== Danio rerio Protein phosphatase PTC7 homolog (pptc7) ==

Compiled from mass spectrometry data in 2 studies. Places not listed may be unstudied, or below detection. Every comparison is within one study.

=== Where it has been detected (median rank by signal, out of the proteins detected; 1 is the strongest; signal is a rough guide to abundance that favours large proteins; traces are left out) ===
- liver  rank 3000 of 5200 (1 study)

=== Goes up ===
- day 28 (late stationary phase) vs day 4 (early exponential phase) — zebrafish PAC2 embryonic cell line cultured cells — quantified only in day 28 (n=3)
- day 18 (early stationary phase) vs day 7 (mid-exponential phase) — zebrafish PAC2 embryonic cell line cultured cells — quantified only in day 18 (n=3)